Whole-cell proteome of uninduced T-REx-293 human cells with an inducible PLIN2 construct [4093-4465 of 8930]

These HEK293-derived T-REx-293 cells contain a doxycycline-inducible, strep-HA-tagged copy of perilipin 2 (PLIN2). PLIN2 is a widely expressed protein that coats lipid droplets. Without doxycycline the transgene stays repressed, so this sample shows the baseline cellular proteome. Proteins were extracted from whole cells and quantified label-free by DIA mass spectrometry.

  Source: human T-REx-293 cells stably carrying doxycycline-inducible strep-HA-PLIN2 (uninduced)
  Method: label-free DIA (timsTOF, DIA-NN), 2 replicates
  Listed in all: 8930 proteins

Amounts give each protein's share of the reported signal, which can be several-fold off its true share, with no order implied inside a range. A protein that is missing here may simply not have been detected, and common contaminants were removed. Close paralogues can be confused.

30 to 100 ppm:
gene	accession	description
ABAT	P80404	4-aminobutyrate aminotransferase, mitochondrial
ABLIM1	O14639	Actin-binding LIM protein 1
ACTMAP	Q5BKX5	Actin maturation protease
ADD2	P35612	Beta-adducin
ADGRE5	P48960	Adhesion G protein-coupled receptor E5
ADO	Q96SZ5	2-aminoethanethiol dioxygenase
AFF4	Q9UHB7	AF4/FMR2 family member 4
AGAP3	Q96P47	Arf-GAP with GTPase, ANK repeat and PH domain-containing protein 3
AGPAT3	Q9NRZ7	1-acyl-sn-glycerol-3-phosphate acyltransferase gamma
AKAP9	Q99996	A-kinase anchor protein 9
ANAPC16	Q96DE5	Anaphase-promoting complex subunit 16
ANAPC2	Q9UJX6	Anaphase-promoting complex subunit 2
ANK2	Q01484	Ankyrin-2
ANKRD28	O15084	Serine/threonine-protein phosphatase 6 regulatory ankyrin repeat subunit A
ANKRD46	Q86W74	Ankyrin repeat domain-containing protein 46
ANKS1A	Q92625	Ankyrin repeat and SAM domain-containing protein 1A
APC	P25054	Adenomatous polyposis coli protein
APH1A	Q96BI3	Gamma-secretase subunit APH-1A
APOL2	Q9BQE5	Apolipoprotein L2
ARAP1	Q96P48	Arf-GAP with Rho-GAP domain, ANK repeat and PH domain-containing protein 1
ARID4B	Q4LE39	AT-rich interactive domain-containing protein 4B
ASPM	Q8IZT6	Abnormal spindle-like microcephaly-associated protein
ASRGL1	Q7L266	Isoaspartyl peptidase/L-asparaginase
ATF7IP2	Q5U623	Activating transcription factor 7-interacting protein 2
ATG16L1	Q676U5	Autophagy-related protein 16-1
ATG9A	Q7Z3C6	Autophagy-related protein 9A
ATP2B4	P23634	Plasma membrane calcium-transporting ATPase 4
ATR	Q13535	Serine/threonine-protein kinase ATR
BCL2L13	Q9BXK5	Bcl-2-like protein 13
BLTP2	Q14667	Bridge-like lipid transfer protein family member 2
BRD7	Q9NPI1	Bromodomain-containing protein 7
BRI3	O95415	Membrane protein BRI3
BUD13	Q9BRD0	BUD13 homolog
C15orf40	Q8WUR7	UPF0235 protein C15orf40
CAP2	P40123	Adenylyl cyclase-associated protein 2
CASP6	P55212	Caspase-6
CASP7	P55210	Caspase-7
CBLL1	Q75N03	E3 ubiquitin-protein ligase Hakai
CCDC12	Q8WUD4	Coiled-coil domain-containing protein 12
CCDC9	Q9Y3X0	Coiled-coil domain-containing protein 9
CCNH	P51946	Cyclin-H
CCNY	Q8ND76	Cyclin-Y
CD44	P16070	CD44 antigen
CDC34	P49427	Ubiquitin-conjugating enzyme E2 R1
CDC42BPA	Q5VT25	Serine/threonine-protein kinase MRCK alpha
CENPH	Q9H3R5	Centromere protein H
CEP250	Q9BV73	Centrosome-associated protein CEP250
CEP290	O15078	Centrosomal protein of 290 kDa
CEP41	Q9BYV8	Centrosomal protein of 41 kDa
CERS6	Q6ZMG9	Ceramide synthase 6
CETN3	O15182	Centrin-3
CFAP410	O43822	Cilia- and flagella-associated protein 410
CGGBP1	Q9UFW8	CGG triplet repeat-binding protein 1
CHD3	Q12873	Chromodomain-helicase-DNA-binding protein 3
CHEK1	O14757	Serine/threonine-protein kinase Chk1
CHMP7	Q8WUX9	Charged multivesicular body protein 7
CHTF18	Q8WVB6	Chromosome transmission fidelity protein 18 homolog
CIT	O14578	Citron Rho-interacting kinase
CKS2	P33552	Cyclin-dependent kinases regulatory subunit 2
CLIP1	P30622	CAP-Gly domain-containing linker protein 1
CLU	P10909	Clusterin
CMSS1	Q9BQ75	Protein CMSS1
CMTM6	Q9NX76	CKLF-like MARVEL transmembrane domain-containing protein 6
CNN2	Q99439	Calponin-2
CNOT6L	Q96LI5	CCR4-NOT transcription complex subunit 6-like
CNOT8	Q9UFF9	CCR4-NOT transcription complex subunit 8
COG6	Q9Y2V7	Conserved oligomeric Golgi complex subunit 6
COLEC12	Q5KU26	Collectin-12
COMMD10	Q9Y6G5	COMM domain-containing protein 10
COMMD8	Q9NX08	COMM domain-containing protein 8
COMMD9	Q9P000	COMM domain-containing protein 9
COMT	P21964	Catechol O-methyltransferase
COTL1	Q14019	Coactosin-like protein
COX19	Q49B96	Cytochrome c oxidase assembly protein COX19
CPSF4	O95639	Cleavage and polyadenylation specificity factor subunit 4
CST3	P01034	Cystatin-C
CTSC	P53634	Dipeptidyl peptidase 1
CYRIA/CYRIB	Q9H0Q0	CYFIP-related Rac1 interactor A
DAXX	Q9UER7	Death domain-associated protein 6
DBR1	Q9UK59	Lariat debranching enzyme
DCAF11	Q8TEB1	DDB1- and CUL4-associated factor 11
DCAF8	Q5TAQ9	DDB1- and CUL4-associated factor 8
DCP2	Q8IU60	m7GpppN-mRNA hydrolase
DCUN1D4	Q92564	DCN1-like protein 4
DESI2	Q9BSY9	Deubiquitinase DESI2
DFFB	O76075	DNA fragmentation factor subunit beta
DHPS	P49366	Deoxyhypusine synthase
DHRS7	Q9Y394	Dehydrogenase/reductase SDR family member 7
DHTKD1	Q96HY7	2-oxoadipate dehydrogenase complex component E1
DIAPH3	Q9NSV4	Protein diaphanous homolog 3
DMAC1	Q96GE9	Distal membrane-arm assembly complex protein 1
DNM1	Q05193	Dynamin-1
DUSP12	Q9UNI6	Dual specificity protein phosphatase 12
DVL2	O14641	Segment polarity protein dishevelled homolog DVL-2
ELL	P55199	RNA polymerase II elongation factor ELL
ENDOD1	O94919	Endonuclease domain-containing 1 protein
ENTR1	Q96C92	Endosome-associated-trafficking regulator 1
EP400	Q96L91	E1A-binding protein p400
EPDR1	Q9UM22	Mammalian ependymin-related protein 1
ERC1	Q8IUD2	ELKS/Rab6-interacting/CAST family member 1
ERCC6L	Q2NKX8	DNA excision repair protein ERCC-6-like
ERMP1	Q7Z2K6	Endoplasmic reticulum metallopeptidase 1
ESS2	Q96DF8	Splicing factor ESS-2 homolog
FAM111B	Q6SJ93	Serine protease FAM111B
FAM117B	Q6P1L5	Protein FAM117B
FAM20B	O75063	Glycosaminoglycan xylosylkinase
FAM32A	Q9Y421	Protein FAM32A
FBXL18	Q96ME1	F-box/LRR-repeat protein 18
FBXO17	Q96EF6	F-box only protein 17
FBXO42	Q6P3S6	F-box only protein 42
FCHO2	Q0JRZ9	F-BAR domain only protein 2
FN3KRP	Q9HA64	Ketosamine-3-kinase
FNBP1	Q96RU3	Formin-binding protein 1
FNTB	P49356	Protein farnesyltransferase subunit beta
FOXK2	Q01167	Forkhead box protein K2
FRK	P42685	Tyrosine-protein kinase FRK
FSTL1	Q12841	Follistatin-related protein 1
FTSJ1	Q9UET6	tRNA (cytidine(32)/guanosine(34)-2'-O)-methyltransferase
GABARAP	O95166	Gamma-aminobutyric acid receptor-associated protein
GABPA	Q06546	GA-binding protein alpha chain
GALNT3	Q14435	Polypeptide N-acetylgalactosaminyltransferase 3
GAN	Q9H2C0	Gigaxonin
GCAT	O75600	2-amino-3-ketobutyrate coenzyme A ligase, mitochondrial
GDPD1	Q8N9F7	Lysophospholipase D GDPD1
GGCX	P38435	Vitamin K-dependent gamma-carboxylase
GIGYF1	O75420	GRB10-interacting GYF protein 1
GMPR2	Q9P2T1	GMP reductase 2
GNB4	Q9HAV0	Guanine nucleotide-binding protein subunit beta-4
GPALPP1	Q8IXQ4	GPALPP motifs-containing protein 1
GPR89A/GPR89B	B7ZAQ6	Golgi pH regulator A
GPRIN1	Q7Z2K8	G protein-regulated inducer of neurite outgrowth 1
GPSM1	Q86YR5	G-protein-signaling modulator 1
GSE1	Q14687	Genetic suppressor element 1
GSTZ1	O43708	Maleylacetoacetate isomerase
GTF2H3	Q13889	General transcription factor IIH subunit 3
GUF1	Q8N442	Translation factor GUF1, mitochondrial
HAUS8	Q9BT25	HAUS augmin-like complex subunit 8
HCCS	P53701	Holocytochrome c-type synthase
HEATR5B	Q9P2D3	HEAT repeat-containing protein 5B
HGH1	Q9BTY7	Protein HGH1 homolog
HIF1AN	Q9NWT6	Hypoxia-inducible factor 1-alpha inhibitor
HKDC1	Q2TB90	Hexokinase HKDC1
HOOK1	Q9UJC3	Protein Hook homolog 1
HOOK3	Q86VS8	Protein Hook homolog 3
HPCAL1	P37235	Hippocalcin-like protein 1
HSCB	Q8IWL3	Iron-sulfur cluster co-chaperone protein HscB
HSPA2	P54652	Heat shock-related 70 kDa protein 2
INTS13	Q9NVM9	Integrator complex subunit 13
INTS4	Q96HW7	Integrator complex subunit 4
ISOC2	Q96AB3	Isochorismatase domain-containing protein 2
ITFG2	Q969R8	KICSTOR complex protein ITFG2
ITPR2	Q14571	Inositol 1,4,5-trisphosphate-gated calcium channel ITPR2
ITSN1	Q15811	Intersectin-1
JUN	P05412	Transcription factor Jun
KCTD15	Q96SI1	BTB/POZ domain-containing protein KCTD15
KDM2B	Q8NHM5	Lysine-specific demethylase 2B
KIF3A	Q9Y496	Kinesin-like protein KIF3A
L3MBTL3	Q96JM7	Lethal(3)malignant brain tumor-like protein 3
LENG1	Q96BZ8	Leukocyte receptor cluster member 1
LENG8	Q96PV6	Leukocyte receptor cluster member 8
LRRC1	Q9BTT6	Leucine-rich repeat-containing protein 1
LRRC8A	Q8IWT6	Volume-regulated anion channel subunit LRRC8A
LRRC8C	Q8TDW0	Volume-regulated anion channel subunit LRRC8C
LRSAM1	Q6UWE0	E3 ubiquitin-protein ligase LRSAM1
LXN	Q9BS40	Latexin
LYPLAL1	Q5VWZ2	Lysophospholipase-like protein 1
MAN1B1	Q9UKM7	Endoplasmic reticulum mannosyl-oligosaccharide 1,2-alpha-mannosidase
MAP3K4	Q9Y6R4	Mitogen-activated protein kinase kinase kinase 4
MAPK14	Q16539	Mitogen-activated protein kinase 14
MAST4	O15021	Microtubule-associated serine/threonine-protein kinase 4
MBLAC2	Q68D91	Acyl-coenzyme A thioesterase MBLAC2
MBOAT2	Q6ZWT7	Membrane-bound glycerophospholipid O-acyltransferase 2
MED15	Q96RN5	Mediator of RNA polymerase II transcription subunit 15
MED20	Q9H944	Mediator of RNA polymerase II transcription subunit 20
MED25	Q71SY5	Mediator of RNA polymerase II transcription subunit 25
MED27	Q6P2C8	Mediator of RNA polymerase II transcription subunit 27
MED29	Q9NX70	Mediator of RNA polymerase II transcription subunit 29
MED30	Q96HR3	Mediator of RNA polymerase II transcription subunit 30
MED8	Q96G25	Mediator of RNA polymerase II transcription subunit 8
MEGF8	Q7Z7M0	Multiple epidermal growth factor-like domains protein 8
METTL3	Q86U44	N(6)-adenosine-methyltransferase catalytic subunit METTL3
METTL9	Q9H1A3	Protein-L-histidine N-pros-methyltransferase
MICAL3	Q7RTP6	[F-actin]-monooxygenase MICAL3
MIER1	Q8N108	Mesoderm induction early response protein 1
MINPP1	Q9UNW1	Multiple inositol polyphosphate phosphatase 1
MIOS	Q9NXC5	GATOR2 complex protein MIOS
MLH1	P40692	DNA mismatch repair protein Mlh1
MMS22L	Q6ZRQ5	Protein MMS22-like
MNAT1	P51948	CDK-activating kinase assembly factor MAT1
MOCS3	O95396	Adenylyltransferase and sulfurtransferase MOCS3
MPHOSPH8	Q99549	M-phase phosphoprotein 8
MPRIP	Q6WCQ1	Myosin phosphatase Rho-interacting protein
MRPL51	Q4U2R6	Large ribosomal subunit protein mL51
MRPS18C	Q9Y3D5	Small ribosomal subunit protein bS18m
MT-CYB	P00156	Cytochrome b
MT-ND1	P03886	NADH-ubiquinone oxidoreductase chain 1
MTA3	Q9BTC8	Metastasis-associated protein MTA3
MTERF4	Q7Z6M4	Transcription termination factor 4, mitochondrial
MTF2	Q9Y483	Metal-response element-binding transcription factor 2
MTIF2	P46199	Translation initiation factor IF-2, mitochondrial
MTMR2	Q13614	Phosphatidylinositol-3,5-bisphosphate 3-phosphatase MTMR2
MTMR6	Q9Y217	Phosphatidylinositol-3,5-bisphosphate 3-phosphatase MTMR6
MTMR9	Q96QG7	Myotubularin-related protein 9
MTRF1L	Q9UGC7	Peptide chain release factor 1-like, mitochondrial
MYO9A	B2RTY4	Unconventional myosin-IXa
NAA30	Q147X3	N-alpha-acetyltransferase 30
NAA40	Q86UY6	N-alpha-acetyltransferase 40
NCK1	P16333	SH2/SH3 adapter protein NCK1
NDE1	Q9NXR1	Nuclear distribution protein nudE homolog 1
NDUFAF1	Q9Y375	Complex I intermediate-associated protein 30, mitochondrial
NDUFAF7	Q7L592	Protein arginine methyltransferase NDUFAF7, mitochondrial
NDUFB8	O95169	NADH dehydrogenase [ubiquinone] 1 beta subcomplex subunit 8, mitochondrial
NEFL	P07196	Neurofilament light polypeptide
NEXN	Q0ZGT2	Nexilin
NF1	P21359	Neurofibromin
NFYA	P23511	Nuclear transcription factor Y subunit alpha
NLRX1	Q86UT6	NLR family member X1
NRF1	Q16656	Nuclear respiratory factor 1
NRM	Q8IXM6	Nurim
NRP1	O14786	Neuropilin-1
NSRP1	Q9H0G5	Nuclear speckle splicing regulatory protein 1
NUBPL	Q8TB37	Iron-sulfur cluster transfer protein NUBPL
NUDT14	O95848	Uridine diphosphate glucose pyrophosphatase NUDT14
NUDT4	Q9NZJ9	Diphosphoinositol polyphosphate phosphohydrolase 2
OBSL1	O75147	Obscurin-like protein 1
ODR4	Q5SWX8	Protein odr-4 homolog
OSBPL11	Q9BXB4	Oxysterol-binding protein-related protein 11
OTUD4	Q01804	OTU domain-containing protein 4
OTUD5	Q96G74	OTU domain-containing protein 5
P2RY13	Q9BPV8	P2Y purinoceptor 13
P4HA2	O15460	Prolyl 4-hydroxylase subunit alpha-2
PALM	O75781	Paralemmin-1
PALM3	A6NDB9	Paralemmin-3
PAPSS2	O95340	Bifunctional 3'-phosphoadenosine 5'-phosphosulfate synthase 2
PCYT2	Q99447	Ethanolamine-phosphate cytidylyltransferase
PDE6D	O43924	Retinal rod rhodopsin-sensitive cGMP 3',5'-cyclic phosphodiesterase subunit delta
PDF	Q9HBH1	Peptide deformylase, mitochondrial
PDLIM3	Q53GG5	PDZ and LIM domain protein 3
PEX19	P40855	Peroxisomal biogenesis factor 19
PGR	P06401	Progesterone receptor
PHLDB3	Q6NSJ2	Pleckstrin homology-like domain family B member 3
PIGT	Q969N2	GPI-anchor transamidase component PIGT
PIK3R2	O00459	Phosphatidylinositol 3-kinase regulatory subunit beta
PIK3R4	Q99570	Phosphoinositide 3-kinase regulatory subunit 4
PLCB3	Q01970	1-phosphatidylinositol 4,5-bisphosphate phosphodiesterase beta-3
PLXNB2	O15031	Plexin-B2
PMVK	Q15126	Phosphomevalonate kinase
POLR3D	P05423	DNA-directed RNA polymerase III subunit RPC4
POLR3E	Q9NVU0	DNA-directed RNA polymerase III subunit RPC5
POMGNT2	Q8NAT1	Protein O-linked-mannose beta-1,4-N-acetylglucosaminyltransferase 2
PPCS	Q9HAB8	Phosphopantothenate--cysteine ligase
PPP1R13L	Q8WUF5	RelA-associated inhibitor
PPP1R9B	Q96SB3	Neurabin-2
PRNP	P04156	Major prion protein
PRORP	O15091	Mitochondrial ribonuclease P catalytic subunit
PRPF18	Q99633	Pre-mRNA-splicing factor 18
PTCD1	O75127	Pentatricopeptide repeat-containing protein 1, mitochondrial
PTPN23	Q9H3S7	Tyrosine-protein phosphatase non-receptor type 23
PUM2	Q8TB72	Pumilio homolog 2
RABEP1	Q15276	Rab GTPase-binding effector protein 1
RAMAC	Q9BTL3	RNA guanine-N7 methyltransferase activating subunit
RAPGEF6	Q8TEU7	Rap guanine nucleotide exchange factor 6
RARS2	Q5T160	Probable arginine--tRNA ligase, mitochondrial
REPS1	Q96D71	RalBP1-associated Eps domain-containing protein 1
RHOB	P62745	Rho-related GTP-binding protein RhoB
RHOC/RHOA	P08134	Rho-related GTP-binding protein RhoC
RMC1	Q96DM3	Regulator of MON1-CCZ1 complex
RMND1	Q9NWS8	Required for meiotic nuclear division protein 1 homolog
RPAP1	Q9BWH6	RNA polymerase II-associated protein 1
RPP38	P78345	Ribonuclease P protein subunit p38
RPUSD2	Q8IZ73	Pseudouridylate synthase RPUSD2
RRAGB/RRAGA	Q5VZM2	Ras-related GTP-binding protein B
RTKN	Q9BST9	Rhotekin
SASS6	Q6UVJ0	Spindle assembly abnormal protein 6 homolog
SCFD2	Q8WU76	Sec1 family domain-containing protein 2
SDC1	P18827	Syndecan-1
SDHAF3	Q9NRP4	Succinate dehydrogenase assembly factor 3, mitochondrial
SDR39U1	Q9NRG7	Epimerase family protein SDR39U1
SELENOH	Q8IZQ5	Selenoprotein H
SELENON	Q9NZV5	Selenoprotein N
SELENOS	Q9BQE4	Selenoprotein S
SERINC1	Q9NRX5	Serine incorporator 1
SETD7	Q8WTS6	Histone-lysine N-methyltransferase SETD7
SKA2	Q8WVK7	Spindle and kinetochore-associated protein 2
SLC16A7	O60669	Monocarboxylate transporter 2
SLC25A12	O75746	Electrogenic aspartate/glutamate antiporter SLC25A12, mitochondrial
SLC25A14	O95258	Brain mitochondrial carrier protein 1
SLC27A3	Q5K4L6	Long-chain fatty acid transport protein 3
SLC30A9	Q6PML9	Proton-coupled zinc antiporter SLC30A9, mitochondrial
SLC44A1	Q8WWI5	Choline transporter-like protein 1
SLC6A15	Q9H2J7	Sodium-dependent neutral amino acid transporter B(0)AT2
SMG9	Q9H0W8	Nonsense-mediated mRNA decay factor SMG9
SNIP1	Q8TAD8	Smad nuclear-interacting protein 1
SORT1	Q99523	Sortilin
SPC25	Q9HBM1	Kinetochore protein Spc25
SPTY2D1	Q68D10	Protein SPT2 homolog
SQOR	Q9Y6N5	Sulfide:quinone oxidoreductase, mitochondrial
SRFBP1	Q8NEF9	Serum response factor-binding protein 1
SRGAP2	O75044	SLIT-ROBO Rho GTPase-activating protein 2
STARD3	Q14849	StAR-related lipid transfer protein 3
STAU2	Q9NUL3	Double-stranded RNA-binding protein Staufen homolog 2
STK24	Q9Y6E0	Serine/threonine-protein kinase 24
STOM	P27105	Stomatin
SUDS3	Q9H7L9	Sin3 histone deacetylase corepressor complex component SDS3
SUN2	Q9UH99	SUN domain-containing protein 2
TAF12	Q16514	Transcription initiation factor TFIID subunit 12
TAOK1	Q7L7X3	Serine/threonine-protein kinase TAO1
TAOK2	Q9UL54	Serine/threonine-protein kinase TAO2
TASOR	Q9UK61	Protein TASOR
TBC1D17	Q9HA65	TBC1 domain family member 17
TBC1D24	Q9ULP9	TBC1 domain family member 24
TBC1D9B	Q66K14	TBC1 domain family member 9B
TBCC	Q15814	Tubulin-specific chaperone C
TBP	P20226	TATA-box-binding protein
TDRKH	Q9Y2W6	Tudor and KH domain-containing protein
TDRP	Q86YL5	Testis development-related protein
TGOLN2	O43493	Trans-Golgi network integral membrane protein 2
TMEM209	Q96SK2	Transmembrane protein 209
TMEM245	Q9H330	Transmembrane protein 245
TMEM50A	O95807	Transmembrane protein 50A
TMF1	P82094	TATA element modulatory factor
TMUB1	Q9BVT8	Transmembrane and ubiquitin-like domain-containing protein 1
TNIK	Q9UKE5	TRAF2 and NCK-interacting protein kinase
TNKS1BP1	Q9C0C2	182 kDa tankyrase-1-binding protein
TOLLIP	Q9H0E2	Toll-interacting protein
TOM1	O60784	Target of Myb1 membrane trafficking protein
TOM1L1	O75674	TOM1-like protein 1
TRAPPC6B	Q86SZ2	Trafficking protein particle complex subunit 6B
TRIT1	Q9H3H1	tRNA dimethylallyltransferase
TROAP	Q12815	Tastin
TRPT1	Q86TN4	tRNA 2'-phosphotransferase 1
TTI1	O43156	TELO2-interacting protein 1 homolog
TTYH3	Q9C0H2	Protein tweety homolog 3
TUBGCP3	Q96CW5	Gamma-tubulin complex component 3
TWSG1	Q9GZX9	Twisted gastrulation protein homolog 1
TYSND1	Q2T9J0	Peroxisomal leader peptide-processing protease
UBAC2	Q8NBM4	Ubiquitin-associated domain-containing protein 2
UBIAD1	Q9Y5Z9	UbiA prenyltransferase domain-containing protein 1
USP15	Q9Y4E8	Ubiquitin carboxyl-terminal hydrolase 15
USP19	O94966	Ubiquitin carboxyl-terminal hydrolase 19
USP22	Q9UPT9	Ubiquitin carboxyl-terminal hydrolase 22
USP8	P40818	Ubiquitin carboxyl-terminal hydrolase 8
UXT	Q9UBK9	Protein UXT
VPS11	Q9H270	Vacuolar protein sorting-associated protein 11 homolog
VPS33B	Q9H267	Vacuolar protein sorting-associated protein 33B
VPS35L	Q7Z3J2	VPS35 endosomal protein-sorting factor-like
VTI1A	Q96AJ9	Vesicle transport through interaction with t-SNAREs homolog 1A
WASH6P	Q9NQA3	WAS protein family homolog 6
WASHC4	Q2M389	WASH complex subunit 4
WBP4	O75554	WW domain-binding protein 4
WDHD1	O75717	WD repeat and HMG-box DNA-binding protein 1
WLS	Q5T9L3	Protein wntless homolog
WRAP53	Q9BUR4	Telomerase Cajal body protein 1
XPO6	Q96QU8	Exportin-6
XRCC3	O43542	DNA repair protein XRCC3
XXYLT1	Q8NBI6	Xyloside xylosyltransferase 1
YEATS2	Q9ULM3	YEATS domain-containing protein 2
YJU2	Q9BW85	Splicing factor YJU2
YTHDF1	Q9BYJ9	YTH domain-containing family protein 1
ZC3H12C	Q9C0D7	Probable ribonuclease ZC3H12C
ZCCHC3	Q9NUD5	Zinc finger CCHC domain-containing protein 3
ZEB2	O60315	Zinc finger E-box-binding homeobox 2
ZMYM2	Q9UBW7	Zinc finger MYM-type protein 2
ZMYND8	Q9ULU4	MYND-type zinc finger-containing chromatin reader ZMYND8
ZNF281	Q9Y2X9	Zinc finger protein 281
ZNF384	Q8TF68	Zinc finger protein 384
ZNF581	Q9P0T4	Zinc finger protein 581
ZNF644	Q9H582	Zinc finger protein 644
ZNF691	Q5VV52	Zinc finger protein 691
ZNF703	Q9H7S9	Zinc finger protein 703
ZNF768	Q9H5H4	Zinc finger protein 768
ZNF888	P0CJ79	Zinc finger protein 888
ZNHIT2	Q9UHR6	Zinc finger HIT domain-containing protein 2